Sodium/potassium-transporting ATPase subunit alpha (atp1a1a.3), Danio rerio

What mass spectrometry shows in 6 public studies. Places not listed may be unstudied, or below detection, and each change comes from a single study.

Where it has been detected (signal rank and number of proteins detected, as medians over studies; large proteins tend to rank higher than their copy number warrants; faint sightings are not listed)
- larval trunk	#850 of 5700 (1 study)
- embryo	#870 of 1500 (1 study)
- endothelial cells	#990 of 2000 (1 study)
- larva	#2300 of 6000 (1 study)
- liver	#3000 of 5200 (1 study)

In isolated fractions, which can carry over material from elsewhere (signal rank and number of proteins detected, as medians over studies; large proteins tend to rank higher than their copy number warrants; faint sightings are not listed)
- skeletal muscle, mitochondria	#300 of 1100 (1 study)